RNA helicase (Dhx15) in Rattus norvegicus

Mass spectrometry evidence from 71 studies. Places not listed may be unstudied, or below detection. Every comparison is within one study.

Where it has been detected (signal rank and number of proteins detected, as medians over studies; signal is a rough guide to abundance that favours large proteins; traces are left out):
- thymus; rank 71 of 3800 (1 study)
- oligodendrocyte precursor cells; rank 120 of 3400 (1 study)
- heart primordium; rank 320 of 7200 (1 study)
- neurointermediate lobe of pituitary; rank 460 of 7400 (2 studies, 410 to 520)
- primitive heart tube; rank 490 of 7100 (1 study)
- INS-1E cells; rank 510 of 6300 (2 studies, 300 to 710)
- RCS cells; rank 380 of 3400 (1 study)
- R28 cells; rank 430 of 4200 (1 study)
- INS-1 cells; rank 500 of 5000 (1 study)
- cardiomyocyte-neuron co-culture; rank 360 of 2500 (1 study)
- ovary; rank 420 of 2400 (1 study)
- PC12 cells; rank 550 of 3700 (2 studies, 470 to 620)
- prostate; rank 590 of 3900 (1 study)
- astrocytes; rank 610 of 3700 (1 study)
- biotube graft; rank 440 of 1600 (1 study)
- NR8383 cells; rank 920 of 6000 (1 study)
- cultured neuronal cells; rank 990 of 6300 (1 study)
- cardiomyocytes; rank 820 of 4000 (3 studies, 500 to 1600)
- cortical neurons; rank 790 of 3300 (2 studies, 640 to 940)
- lung; rank 1200 of 7600 (2 studies)
- testis; rank 980 of 4400 (2 studies, 880 to 1100)
- left atrium; rank 1100 of 5600 (1 study)
- right atrium; rank 1200 of 5700 (1 study)
- cerebellum molecular layer; rank 1300 of 5100 (1 study)
- glomerulus; rank 1500 of 6200 (1 study)
- right ventricle; rank 1400 of 5300 (1 study)
- spermatids; rank 1200 of 4200 (1 study)
- kidney; rank 1500 of 6200 (4 studies, 1200 to 2300)
- left ventricle; rank 1500 of 5400 (1 study)
- Sertoli cells; rank 1400 of 4400 (1 study)
- atrial cardiomyocytes; rank 1400 of 4400 (1 study)
- bone marrow mesenchymal stromal cells; rank 1800 of 7300 (1 study)
- spermatocytes; rank 1400 of 4300 (1 study)
- submandibular gland; rank 1400 of 4700 (1 study)
- cardiac fibroblasts; rank 1100 of 2800 (1 study)
- kidney tubules; rank 1700 of 5900 (1 study)
- heart; rank 1600 of 4500 (6 studies, 440 to 2700)
- nucleus accumbens; rank 1800 of 5900 (2 studies, 1700 to 1900)
- medial prefrontal cortex; rank 1600 of 4500 (1 study)
- medial amygdala; rank 1700 of 4500 (1 study)
- liver; rank 1600 of 3700 (7 studies, 580 to 1900)
- cerebellar white matter; rank 1800 of 4900 (1 study)
- colon; rank 1100 of 1800 (1 study)
- frontal cortex; rank 2100 of 5800 (2 studies, 2000 to 2100)
- skeletal muscle; rank 1700 of 3400 (1 study)
- heart left ventricle; rank 1800 of 3300 (4 studies, 890 to 2000)
- hippocampus; rank 2100 of 4800 (7 studies, 1300 to 2800)
- brain; rank 1800 of 3300 (3 studies, 960 to 1800)
- trigeminal ganglion; rank 2300 of 4800 (1 study)
- cerebral cortex; rank 2100 of 3900 (1 study)
- spinal cord; rank 4100 of 6700 (2 studies, 3600 to 4700)

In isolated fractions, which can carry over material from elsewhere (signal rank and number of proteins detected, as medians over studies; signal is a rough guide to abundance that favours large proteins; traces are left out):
- INS-1E cells, nucleus; rank 390 of 9300 (1 study)
- INS-1E cells, cytoplasm; rank 610 of 6800 (1 study)
- cultured neuronal cells, culture medium; rank 490 of 2900 (1 study)
- INS-1E cells, membranes; rank 1200 of 9300 (1 study)
- liver, microsomes; rank 910 of 5400 (1 study)

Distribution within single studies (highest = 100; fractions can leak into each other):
- testis 100, kidney 67, lung 63, skeletal muscle 39
- fractions of INS-1E cells: nucleus 100, cytoplasm 50, whole 30, membranes 16

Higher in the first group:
- membrane-enriched fraction of rat L6 myoblast cell line differentiated into myotubes | 3 days of differentiation vs undifferentiated myoblasts | 1.5x (n=3)
- membrane-enriched fraction of rat L6 myoblast cell line differentiated into myotubes | 7-day myotubes vs undifferentiated myoblasts | 1.5x (n=3)

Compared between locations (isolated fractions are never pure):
- Rattus norvegicus | cardiac fibroblasts vs cardiomyocytes | 1.7x lower (n=3)
- femoral bone tissue of rats | defect callus with scaffold vs contralateral bone, diabetic rats, 21 days | 1.6x lower (n=4)
- Rattus norvegicus INS-1E cells | membrane fraction vs total lysate | 2.3x lower (n=3)
- Rattus norvegicus INS-1E cells | nucleus vs total lysate | 3.1x higher (n=3)
- Rattus norvegicus | leg muscle vs kidney | 1.6x lower (n=4)
- Rattus norvegicus | testis vs kidney | 1.5x higher (n=4)
- Rattus norvegicus | testis vs liver | 2.6x higher (n=3)